## Polar metabolites in TS516 human glioma stem-like cells cultured in human plasma-like medium

TS516 glioma stem-like cells were derived from a human glioblastoma and are propagated as neurospheres. For this work they were adapted to human plasma-like medium, a formulation designed to mirror physiological nutrient concentrations. The cells served as unlabelled controls in a stable isotope tracing study with 15N2-glutamine, and metabolites were extracted in cold acetonitrile for HILIC LC-MS.

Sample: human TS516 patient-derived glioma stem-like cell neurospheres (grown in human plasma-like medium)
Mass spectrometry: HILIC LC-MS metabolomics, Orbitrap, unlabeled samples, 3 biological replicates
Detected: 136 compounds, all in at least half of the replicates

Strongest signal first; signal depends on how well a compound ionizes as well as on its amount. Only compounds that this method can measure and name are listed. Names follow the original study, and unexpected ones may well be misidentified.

Creatine
Phosphorylcholine
Glutamic acid
Glutamine
FA 16:0
N-Acetylaspartic acid
Nicotinamide
Proline
FA 18:0
Carnitine
Glutathione
Lactic acid
CAR 2:0
Aspartic acid
Adenosine
Malic acid
AMP
Alanine
Uric acid
Cytosine
Histidine
Taurine
myo-Inositol
Isoleucine
Citrulline
FA 8:0
Hypoxanthine
Cystathionine
Aminoadipic acid
N-Undecanoylglycine
Threonine
FA 18:1
S-Adenosylmethionine
Phosphoethanolamine
Lysine
Fructose 6-phosphate
Mannose 6-phosphate
Galactose 1-phosphate
Glucose 6-phosphate
Citric acid or Isocitric acid
UMP
FA 14:0
ADP
Glycine
Phosphodimethylethanolamine
Guanine
Pyridoxine
FA 12:0
Serine
FA 16:1
Tyrosine
UDP-N-acetylglucosamine
Glu-Asp
Oxohexanoic acid
CAR 3:0
3-Hydroxy-3-methylglutaric acid
Guanidoacetic acid
Ornithine
Fumaric acid
UDP-glucose
Valine
Asparagine
Glycerophosphoethanolamine
NAD+
Pyruvic acid
Oxalic acid
GMP
Deoxyinosine
Glycerophosphoinositol
Citramalic acid or 2-Hydroxyglutaric acid
Threonic acid
Cyclic ADP-ribose
Gluconic acid
CMP
Decanoic acid
trans-4-Hydroxyproline or cis-4-Hydroxyproline
Hypotaurine
ATP
2-Hydroxybutyric acid
5'-Methylthioadenosine
Deoxyguanosine
N-Acetyl-2-aminoadipic acid
CDP-ethanolamine
N-Acetylglycine
Glycerol cyclic phosphate
Uridine
Succinic acid
Hexitol
Dimethylarginine
UDP
Cysteinesulfinic acid
Ribitol
Arabitol
Trigonelline
Xylitol
5-Methylcytosine
Ophthalmic acid
2-Oxoglutaric acid
Sulfolactic acid
Cysteinylglycine
Guanosine
N6,N6,N6-Trimethyllysine
Cysteic acid
Glu-Gln
Monoethyl malonate
IMP
2-Mannosyl-3-phosphoglycerate
CDP-choline
Orotic acid
N-Acetylmethionine
N-Acetylneuraminic acid
Argininosuccinic acid
Itaconic acid
UTP
Glyceric acid
Azelaic acid
trans-Aconitic acid
N,N-Dimethyllysine
Glucosamine 6-phosphate
Gamma-linolenic acid
3-Hydroxybutyric acid
Fucose 1-phosphate
N-Acetylalanine
Glu-Glu
NADP+
Glucose 1-phosphate
Biotin
Glycerol 3-phosphate
GTP
Thioproline
Allantoin
Glycerol 2-phosphate
S-Adenosylhomocysteine
CTP
Levodopa
Aspartylglucosamine

Creatine, phosphorylcholine, glutamate and glutamine are the four highest, and N-acetylaspartate and carnitine also rank high. Adenosine, AMP and hypoxanthine sit relatively high in this line, which matters because glioma-derived adenosine can suppress immune cells.